Zymomonas mobilis ZMO1992 (Carboxymethylenebutenolidase)

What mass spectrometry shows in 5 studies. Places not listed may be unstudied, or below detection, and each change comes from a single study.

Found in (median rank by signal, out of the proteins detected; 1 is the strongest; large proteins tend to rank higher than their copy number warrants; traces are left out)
  cultured cells	rank 1000 of 1600 (2 studies)

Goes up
  cell pellets of Zymomonas mobilis ZM4 expressing Caulobacter crescentus glycosyl hydrolase GH3 | cellobiose-adapted growth vs glucose growth | 1.7x (n=3)
  extracellular fraction (culture supernatant) of Zymomonas mobilis ZM4 expressing Caulobacter crescentus glycosyl hydrolase GH3 | cellobiose-adapted growth vs glucose growth | 1.6x (n=3)
  Zymomonas mobilis ZM4 cells grown in rich medium with glucose | aerobic vs anaerobic growth, rich medium, growth phase | 2.6x (n=3)
  Zymomonas mobilis ZM4 cells grown in rich medium with glucose | aerobic vs anaerobic growth, rich medium, stationary phase | 2.9x (n=3)
  anaerobic minimal-medium cultures of Zymomonas mobilis ZM4 grown on glucose | 6 h vs first sample during ammonium-limited shift to N2 fixation | 1.7x (n=3)
  Zymomonas mobilis ZM4 cultures grown anaerobically | 100% hydrolysate vs minimal medium | 2.1x (n=3)
  Zymomonas mobilis ZM4 cultures grown anaerobically | 0.6 M ethanol vs untreated minimal medium | 1.7x (n=3)
  Zymomonas mobilis ZM4 cultures grown anaerobically | 0.8 M ethanol vs untreated minimal medium | 1.9x (n=3)
  Zymomonas mobilis ZM4 cultures grown anaerobically | 0.1 M isobutanol vs untreated minimal medium | 2.4x (n=4)
  Zymomonas mobilis ZM4 cultures grown anaerobically | 0.15 M isobutanol vs untreated minimal medium | 4.3x (n=4)